== Single-strand DNA endonuclease ASTE1 (ASTE1) in Homo sapiens [Q2TB18] ==

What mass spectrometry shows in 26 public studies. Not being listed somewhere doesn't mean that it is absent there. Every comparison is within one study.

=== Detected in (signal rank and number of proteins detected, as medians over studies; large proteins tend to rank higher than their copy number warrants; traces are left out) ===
colorectal tumor | no. 1800 of 10000 (1 study)
LS180 cells | no. 3400 of 11000 (1 study)
MDA-MB-468 cells | no. 4600 of 11000 (1 study)
Flp-In T-REx 293 cells | no. 4300 of 8300 (1 study)
D283 Med cells | no. 4800 of 9600 (1 study)
SH-SY5Y cells | no. 4700 of 8400 (1 study)
Flp-In 293 cells | no. 4700 of 7700 (1 study)
HEK293 Flp-In cells | no. 5200 of 8400 (1 study)
Huh7 cells | no. 6300 of 11000 (1 study)
lymphoma cell lines | no. 5800 of 9100 (1 study)
HEK293T cells | no. 5900 of 9200 (2 studies, 5700 to 6000)
LNCaP cells | no. 5700 of 8800 (1 study)
NCI-H660 cells | no. 6000 of 9500 (1 study)
PC-3 cells | no. 6100 of 9000 (1 study)
1321N1 cells | no. 6700 of 11000 (1 study)
HCT116 cells | no. 7100 of 11000 (1 study)
HEK293 cells | no. 7500 of 11000 (1 study)

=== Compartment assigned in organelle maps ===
nucleus | U2OS cells, NCI-H2009 cells, HEK293 cells
Golgi apparatus, including endosome and lysosome | HCC827 cells
high-density nucleosol, including ribosome | NCI-H322 cells

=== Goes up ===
embryoid body differentiation vs undifferentiated stem cells [embryoid bodies differentiated from human HS980 embryonic stem cells vs human HS980 embryonic stem cells]: 1.7x (n=3)
temozolomide for 6 days vs untreated [human U251 glioblastoma cells under continuous temozolomide treatment]: quantified only in Day 6 (n=5)

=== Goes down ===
hypoxia (1% O2, 1 week) vs normoxia (21% O2) [human HEK293 wild-type cells]: quantified only in Normoxia (n=3)
DMAG-17 (3 days) vs untreated [proliferative early-passage human IMR90 lung fibroblasts]: 1.6x (n=3)
Ngn2-induced neurons (18 days) vs hiPSCs [human hiPSC-derived Ngn2-induced neurons vs human hiPSCs]: 26x (n=2)
day 60 vs day 5 of maturation, wild type [human iPSC-derived cardiomyocytes]: quantified only in WT day 5 (n=3)
day 7 of neuronal differentiation vs undifferentiated iPSCs [human KOLF2.1J iPSCs differentiated into neurons in culture]: 2.7x (n=5)
day 10 of neuronal differentiation vs undifferentiated iPSCs [human KOLF2.1J iPSCs differentiated into neurons in culture]: 3x (n=5)
day 14 of neuronal differentiation vs undifferentiated iPSCs [human KOLF2.1J iPSCs differentiated into neurons in culture]: 2.7x (n=5)
day 21 of neuronal differentiation vs undifferentiated iPSCs [human KOLF2.1J iPSCs differentiated into neurons in culture]: 2x (n=5)
day 28 of neuronal differentiation vs undifferentiated iPSCs [human KOLF2.1J iPSCs differentiated into neurons in culture]: 9.5x (n=5)
ATP6V1E1 knockdown vs non-targeting control [lysosomes isolated by Lyso-IP from human K562 CRISPRi cells (total lysosomal extract)]: 2.2x (n=3)
palbociclib (7 days) vs DMSO, in serum-containing medium [human MDA-MB-231 breast cancer cells]: 3x (n=2)
palbociclib (7 days) vs DMSO, serum-free medium for the last 24 h [human MDA-MB-231 breast cancer cells]: 2.1x (n=3)
500 nM brequinar (7 days) vs DMSO [human PaTu-8902 pancreatic cancer cells]: 1.6x (n=3)
5 uM brequinar (7 days) vs DMSO [human PaTu-8902 pancreatic cancer cells]: 2.7x (n=3)
day 3 vs day 0 of neuronal induction, 2D culture [human ReNcell neural stem cells differentiated into neurons]: 1.4x (n=2)
day 8 vs day 0 of neuronal induction, 2D culture [human ReNcell neural stem cells differentiated into neurons]: 1.5x (n=2)
day 18 vs day 0 of neuronal induction, 2D culture [human ReNcell neural stem cells differentiated into neurons]: 1.5x (n=2)
differentiation for 10 days vs undifferentiated, wild type [human SH-SY5Y neuroblastoma cells]: 1.5x (n=3)

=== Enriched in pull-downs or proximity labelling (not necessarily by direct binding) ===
MFN2 pull-down vs IgG control pull-down, in wild-type cells [anti-MFN2 immunoprecipitations from human MShef11 embryonic stem cells vs anti-IgG control immunoprecipitations from human MShef11 embryonic stem cells]: quantified only in WT MFN2 IP (n=3)